== rps14 (Small ribosomal subunit protein uS14c) in Arabidopsis thaliana [P56804] ==

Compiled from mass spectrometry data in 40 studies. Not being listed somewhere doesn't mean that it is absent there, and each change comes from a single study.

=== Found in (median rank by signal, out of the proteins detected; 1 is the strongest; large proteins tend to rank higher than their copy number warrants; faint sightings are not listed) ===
shoot  rank 960 of 4100 (4 studies, 590 to 1200)
seedling  rank 1100 of 4700 (11 studies, middle half 550 to 1500)
whole plant  rank 1100 of 4600 (5 studies, 140 to 1300)
leaf  rank 940 of 2800 (6 studies, 410 to 2300)
rosette  rank 1200 of 3800 (3 studies, 310 to 1900)
seedling (Arabidopsis thaliana with Actinacidiphila bryophytorum)  rank 1300 of 2400 (1 study)
seedling (Arabidopsis thaliana with Actinacidiphila cocklensis)  rank 1400 of 2400 (1 study)
seed  rank 4900 of 7800 (1 study)

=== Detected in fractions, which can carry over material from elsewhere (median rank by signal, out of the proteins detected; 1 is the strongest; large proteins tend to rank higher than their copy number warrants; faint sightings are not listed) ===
leaf, membranes  rank 320 of 2600 (1 study)
leaf, thylakoid membranes  rank 280 of 1100 (1 study)
leaf, cell wall  rank 510 of 2300 (1 study)
shoot, thylakoids  rank 660 of 2600 (1 study)
seed, monosomes  rank 1400 of 6300 (1 study)

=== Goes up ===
clpc1 mutant vs wild type — seedlings of Arabidopsis thaliana Col-0 — 1.5× (n=3)

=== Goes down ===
simultaneous copper and iron deficiency vs control — rosette leaves of hydroponically grown Arabidopsis thaliana Col-0 plants — 2.7× (n=4)
pNHP2 line vs wild type — leaves of 28-day-old Arabidopsis thaliana plants — 1.6× (n=3)
Cvi-0 vs Col-0, freshly harvested seeds, monosomal fraction — seeds of Arabidopsis thaliana accession Cvi-0 vs seeds of Arabidopsis thaliana accession Col-0 — quantified only in Col FH mono (n=3)
snap33-1 mutant vs wild type — 12-day-old Arabidopsis thaliana seedlings — 1.7× (n=3)
lincomycin vs untreated, in Col-0 — 6-day-old Arabidopsis thaliana Col-0 seedlings — quantified only in Col-0 control (n=3)
var1-1 mutant vs wild type, under cold stress at 12 °C — whole Arabidopsis thaliana plants — 3.3× (n=3)
nitrogen starvation vs control with nitrogen — Arabidopsis thaliana Col-0 plants — 1.6× (n=4)
nitrogen starvation vs control with nitrogen, in atg5 knockout — Arabidopsis thaliana plants — 3.2× (n=4)
nitrogen starvation vs control with nitrogen, in atg7 knockout — Arabidopsis thaliana plants — 5.4× (n=4)
nitrogen starvation vs control with nitrogen, in atg8 nine-gene mutant — Arabidopsis thaliana plants — 2.5× (n=4)

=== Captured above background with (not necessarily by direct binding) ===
YFP-RH3 pull-down vs untransformed control, Pst DC3000 hrcC- inoculated — anti-GFP pull-downs from leaves of adult Arabidopsis thaliana plants inoculated with Pseudomonas syringae pv. tomato DC3000 hrcC- — quantified only in RH3 hrcC- (n=3)
YFP-RH3 pull-down vs untransformed control, Pst DC3000 (HopZ1a) inoculated — anti-GFP pull-downs from leaves of adult Arabidopsis thaliana plants inoculated with Pseudomonas syringae pv. tomato DC3000 (HopZ1a) — quantified only in RH3 HopZ1a (n=3)
TML-GFP pull-down vs Col-0 control pull-down — anti-GFP pull-downs from 5-day-old Arabidopsis thaliana seedlings — 4.2× (n=3)
TML-AP-2μ-linker-GFP pull-down vs Col-0 control pull-down — anti-GFP pull-downs from 5-day-old Arabidopsis thaliana seedlings — 4.1× (n=3)
ERC1-TurboID pull-down vs TurboID alone — streptavidin pull-downs of biotinylated proteins from Arabidopsis thaliana seedlings expressing TurboID — 3.5× (n=3)
RGA-TurboID pull-down vs GFP-TurboID control — streptavidin pull-downs from Arabidopsis thaliana seedlings expressing RGA-TurboID vs streptavidin pull-downs from Arabidopsis thaliana seedlings expressing GFP-TurboID — 3× (n=3)